Plasmodium falciparum HRDC domain-containing protein (PF3D7_1417100) [Q8ILS5]

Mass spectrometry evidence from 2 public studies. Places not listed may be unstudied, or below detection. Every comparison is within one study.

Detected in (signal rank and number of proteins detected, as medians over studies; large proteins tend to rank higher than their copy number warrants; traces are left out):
• cultured cells — no. 2600 of 4100 (1 study)
• gametocytes — no. 2800 of 4300 (1 study)

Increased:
• GID2 knockout vs wild type — Plasmodium falciparum parasites in cultured human red blood cells, whole cell lysate — 1.8x (n=5)

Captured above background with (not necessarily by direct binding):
• SPM3-BirA*-GFP pull-down vs parental control pull-down — streptavidin pull-downs from Plasmodium falciparum 3D7-iGP stage III gametocytes grown in human erythrocytes — 2.8x (n=3)